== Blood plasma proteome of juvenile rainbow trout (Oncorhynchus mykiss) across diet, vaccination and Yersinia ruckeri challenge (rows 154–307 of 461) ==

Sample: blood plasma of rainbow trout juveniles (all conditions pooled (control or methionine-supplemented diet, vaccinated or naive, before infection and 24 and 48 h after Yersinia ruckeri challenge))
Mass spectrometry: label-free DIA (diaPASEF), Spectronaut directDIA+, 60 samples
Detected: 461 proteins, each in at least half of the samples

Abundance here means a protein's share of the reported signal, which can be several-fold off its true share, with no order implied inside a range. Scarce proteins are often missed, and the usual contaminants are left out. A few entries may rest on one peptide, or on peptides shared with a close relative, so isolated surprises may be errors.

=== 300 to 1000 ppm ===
A0A060W471 (IF rod domain-containing protein)
A0A060WA03 (Metalloproteinase inhibitor 2)
A0A060WZS1 (14-3-3 protein epsilon)
A0A060Y9D1 (Uncharacterized protein)
A0A060Z008 (Uncharacterized protein)
APOC-Ib (Apolipoprotein C Ib) [A0A060YLA8]
gpia (Glucose-6-phosphate isomerase) [A0A060WEA8]
GSONMT00000011001 (Alpha-2-macroglobulin bait region domain-containing protein) [A0A060Z6M4]
GSONMT00000383001 (Cystatin LXN-type domain-containing protein) [A0A060XCX2]
GSONMT00000586001 (Calcium/calmodulin-dependent protein kinase II association-domain domain-containing protein) [A0A060YD33]
GSONMT00001792001 (Properdin) [A0A060WWN2]
GSONMT00002696001 (C1q domain-containing protein) [A0A060X4R5]
GSONMT00003822001 (Peptidase S1 domain-containing protein) [A0A060YAF2]
GSONMT00003889001 (Apolipoprotein M) [A0A060YST0]
GSONMT00004211001 (Serpin domain-containing protein) [A0A060XWD1]
GSONMT00004853001 (Selenoprotein P N-terminal domain-containing protein) [A0A060X1M6]
GSONMT00005075001 (Alpha-macroglobulin-like TED domain-containing protein) [A0A060YZ66]
GSONMT00008805001 (Alpha-globin I) [Q98973]
GSONMT00008810001 (Globin domain-containing protein) [A0A060YJC7]
GSONMT00008870001 (Fibrinogen C-terminal domain-containing protein) [A0A060Z1T2]
GSONMT00009085001 (SMB domain-containing protein) [A0A060XBJ9]
GSONMT00009520001 (Fibrinogen C-terminal domain-containing protein) [A0A060ZE00]
GSONMT00009584001 (Apolipoprotein A-IV) [A0A060Y7H2]
GSONMT00010309001 (Sushi domain-containing protein) [A0A060YLT9]
GSONMT00010835001 (Ig-like domain-containing protein) [A0A060XKL2]
GSONMT00011427001 (SMB domain-containing protein) [A0A060YPM2]
GSONMT00011511001 (Sushi domain-containing protein) [A0A060Y1K2]
GSONMT00012629001 (Globin domain-containing protein) [A0A060Z7S3]
GSONMT00012667001 (Serpin domain-containing protein) [A0A060XWP2]
GSONMT00016113001 (Calcium/calmodulin-dependent protein kinase II association-domain domain-containing protein) [A0A060XZZ5]
GSONMT00016463001 (Alpha-2-macroglobulin bait region domain-containing protein) [A0A060YCI1]
GSONMT00016593001 (Globin domain-containing protein) [A0A060Y757]
GSONMT00017648001 (Histone H2A/H2B/H3 domain-containing protein) [A0A060YRQ4]
GSONMT00018032001 (Glutathione peroxidase) [A0A060XXR7]
GSONMT00019018001 (Peptidase S1 domain-containing protein) [A0A060Y4F1]
GSONMT00020021001 (Histone H4) [A0A060ZHR6]
GSONMT00020964001 (SMB domain-containing protein) [A0A060Y5Z9]
GSONMT00021084001 (lysozyme) [A0A060WSJ7]
GSONMT00021388001 (Serpin domain-containing protein) [A0A060XWS9]
GSONMT00024049001 (Uncharacterized protein) [A0A060WRB3]
GSONMT00025155001 (Myocilin) [A0A060Y308]
GSONMT00025412001 (Cadherin-1) [A0A060XEE9]
GSONMT00026742001 (Fibronectin type-I domain-containing protein) [A0A060YV80]
GSONMT00027710001 (C1q domain-containing protein) [A0A060YD65]
GSONMT00027821001 (Coagulation factor IX) [A0A060X2P7]
GSONMT00029381001 (Integrin beta) [A0A060X309]
GSONMT00031281001 (Fibronectin type-III domain-containing protein) [A0A060YSA7]
GSONMT00031687001 (Alpha-2-macroglobulin bait region domain-containing protein) [A0A060WN38]
GSONMT00031688001 (Alpha-macroglobulin receptor-binding domain-containing protein) [A0A060WUQ0]
GSONMT00033368001 (Sulfhydryl oxidase) [A0A060WKT8]
GSONMT00033491001 (Uncharacterized protein) [A0A060YV63]
GSONMT00033631001 (Ig-like domain-containing protein) [A0A060ZHD6]
GSONMT00034688001 (Fibronectin) [A0A060YGL3]
GSONMT00035390001 (Macroglobulin domain-containing protein) [A0A061A7K5]
GSONMT00035443001 (SRCR domain-containing protein) [A0A060XZH3]
GSONMT00036382001 (Ig-like domain-containing protein) [A0A060YET5]
GSONMT00038910001 (Cystatin B) [A0A060YC37]
GSONMT00038941001 (Uncharacterized protein) [A0A060WT85]
GSONMT00039737001 (Ig-like domain-containing protein) [A0A060Z3N3]
GSONMT00044219001 (Complement component C8 beta chain) [A0A060YDR3]
GSONMT00045693001 (Albumin domain-containing protein) [A0A060ZB83]
GSONMT00047915001 (Peptidase S1 domain-containing protein) [A0A060XGG8]
GSONMT00048924001 (Ependymin) [A0A060XNH5]
GSONMT00051656001 (MACPF domain-containing protein) [A0A060XMR6]
GSONMT00051847001 (Glutathione peroxidase) [A0A060Y0L9]
GSONMT00051902001 (Vitellogenin domain-containing protein) [A0A060Y552]
GSONMT00053648001 (Fibulin-1) [A0A060XRF6]
GSONMT00054695001 (SUEL-type lectin domain-containing protein) [A0A060XUW4]
GSONMT00056892001 (Sushi domain-containing protein) [A0A060YM30]
GSONMT00058278001 (Serpin domain-containing protein) [A0A060XBJ0]
GSONMT00058281001 (Uncharacterized protein) [A0A060X4N9]
GSONMT00058366001 (LRRCT domain-containing protein) [A0A060WP02]
GSONMT00058891001 (Kringle domain-containing protein) [A0A060XFN8]
GSONMT00063094001 (Ig-like domain-containing protein) [A0A060X393]
GSONMT00063999001 (Phosphatidylcholine-sterol acyltransferase) [A0A060X9R9]
GSONMT00065215001 (Lipocalin/cytosolic fatty-acid binding domain-containing protein) [A0A060W2U3]
GSONMT00065856001 (Chemotaxin) [Q9DFJ1]
GSONMT00067246001 (Complement component C6) [A0A060W602]
GSONMT00067247001 (Uncharacterized protein) [A0A060W5U6]
GSONMT00069098001 (Histone H2A/H2B/H3 domain-containing protein) [A0A060W7W3]
GSONMT00071723001 (Clusterin) [A0A060WHC7]
GSONMT00071962001 (Apolipoprotein M) [A0A060WCU1]
GSONMT00073488001 (Sulfhydryl oxidase) [A0A060WEG5]
GSONMT00077563001 (Uncharacterized protein) [A0A060VU47]
GSONMT00078934001 (Uncharacterized protein) [A0A060VN69]
GSONMT00080385001 (Selenoprotein P N-terminal domain-containing protein) [A0A060VXJ3]
GSONMT00080479001 (Vitellinogen open beta-sheet domain-containing protein) [A0A060W3H4]
GSONMT00080569001 (Fibronectin type-III domain-containing protein) [A0A060VXT8]
GSONMT00081106001 (Membrane-organizing extension spike protein) [A0A060VZ82]
LOC110490052 (Uncharacterized protein) [A0A060W652]
serpinc1 (Serpin peptidase inhibitor, clade C (antithrombin), member 1) [A0A060WIC1]

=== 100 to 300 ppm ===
GSONMT00000126001 (VWFA domain-containing protein) [A0A060YJM8]
GSONMT00000279001 (Peptidase S1 domain-containing protein) [A0A061A5J4]
GSONMT00000635001 (Peptidase S1 domain-containing protein) [A0A060Z324]
GSONMT00001777001 (6-phosphogluconate dehydrogenase, decarboxylating) [A0A060WX43]
GSONMT00002608001 (Ig-like domain-containing protein) [A0A060YQ40]
GSONMT00003300001 (Vitellogenin domain-containing protein) [A0A060Z709]
GSONMT00003823001 (Uncharacterized protein) [A0A060YB34]
GSONMT00005881001 (Fibronectin type-III domain-containing protein) [A0A060Y6Z0]
GSONMT00007821001 (Fucolectin tachylectin-4 pentraxin-1 domain-containing protein) [A0A060Y736]
GSONMT00007962001 (chitinase) [B5AXN8]
GSONMT00009493001 (Globin domain-containing protein) [A0A060XSJ5]
GSONMT00012607001 (Anaphylatoxin-like domain-containing protein) [A0A060XJ69]
GSONMT00012610001 (Alpha-macroglobulin receptor-binding domain-containing protein) [A0A060XJV1]
GSONMT00013827001 (Alpha-macroglobulin-like TED domain-containing protein) [A0A060ZGA8]
GSONMT00013866001 (Protein AMBP) [A0A060YFZ1]
GSONMT00017586001 (Collagen alpha-3(VI) chain) [A0A060WVR1]
GSONMT00018332001 (C1q domain-containing protein) [A0A060WN44]
GSONMT00019014001 (CUB domain-containing protein) [A0A060XYC9]
GSONMT00019455001 (SMB domain-containing protein) [A0A060Y4C1]
GSONMT00020216001 (Uncharacterized protein) [A0A060XJC5]
GSONMT00021472001 (Peptidyl-prolyl cis-trans isomerase) [A0A060Y0S7]
GSONMT00021692001 (Transcobalamin-like C-terminal domain-containing protein) [A0A060XH24]
GSONMT00023367001 (Alpha-amylase) [A0A060YT42]
GSONMT00026924001 (Cholesteryl ester transfer protein) [A0A060X259]
GSONMT00028172001 (Tc1-like transposase DDE domain-containing protein) [A0A060YA04]
GSONMT00029541001 (Peptidase S1 domain-containing protein) [A0A061A8T0]
GSONMT00031001001 (Complement C3/4/5 macroglobulin domain-containing protein) [A0A060XW02]
GSONMT00031749001 (Glutaminyl-peptide cyclotransferase) [A0A060XJ51]
GSONMT00031888001 (Ig-like domain-containing protein) [A0A060YJ35]
GSONMT00032562001 (phosphopyruvate hydratase) [A0A060X642]
GSONMT00032907001 (Ig-like domain-containing protein) [A0A060Y868]
GSONMT00035049001 (Ig-like domain-containing protein) [A0A060YJ18]
GSONMT00036813001 (F5/8 type C domain-containing protein) [A0A060Y2D6]
GSONMT00037697001 (TSP C-terminal domain-containing protein) [A0A060YRL0]
GSONMT00039369001 (Apolipoprotein A-IV a) [A0A060YKT0]
GSONMT00041127001 (receptor protein-tyrosine kinase) [A0A060YVK9]
GSONMT00044276001 (F5/8 type C domain-containing protein) [A0A060YMF6]
GSONMT00045295001 (Sex hormone-binding globulin beta form) [A0A060WZN4]
GSONMT00045659001 (Serine protease 16) [A0A060XIJ0]
GSONMT00046281001 (creatine kinase) [A0A060X7H2]
GSONMT00047240001 (thiopurine S-methyltransferase) [A0A060WUW1]
GSONMT00049484001 (Adenylyl cyclase-associated protein) [A0A060XR46]
GSONMT00049721001 (Serpin domain-containing protein) [A0A060X9D3]
GSONMT00053047001 (Plastin-2) [A0A060XLW3]
GSONMT00054452001 (Pentraxin (PTX) domain-containing protein) [A0A060XVX4]
GSONMT00054689001 (Transaldolase) [A0A060YV08]
GSONMT00055302001 (Macrophage stimulating 1) [A0A060X7U1]
GSONMT00055315001 (Hexose-6-phosphate dehydrogenase (glucose 1-dehydrogenase)) [A0A060X952]
GSONMT00056520001 (Apolipoprotein F) [A0A060YBS4]
GSONMT00056921001 (Ig-like domain-containing protein) [A0A060YZD4]
GSONMT00060331001 (Alpha-2-macroglobulin domain-containing protein) [A0A060Z2K7]
GSONMT00061862001 (Ig-like domain-containing protein) [A0A060YRD9]
GSONMT00064360001 (C-type lectin domain-containing protein) [A0A060W1N4]
GSONMT00068092001 (LRRCT domain-containing protein) [A0A060W6J8]
GSONMT00068102001 (Vitellogenin domain-containing protein) [A0A060W7E7]
GSONMT00070499001 (Complement component 7b) [A0A060WHT8]
GSONMT00071040001 (CD44 antigen) [A0A060WAZ9]
GSONMT00073805001 (Ig-like domain-containing protein) [A0A060WER0]
GSONMT00076545001 (Serpin domain-containing protein) [A0A060WJ48]
GSONMT00077770001 (Uncharacterized protein) [A0A060VN46]
lcn15 (Lipocalin 15) [A0A060WC68]
LOC110528965 (Multiple inositol polyphosphate phosphatase 1) [A0A060W0P5]
LOC110534089 (Zgc:153704) [A0A060WSH2]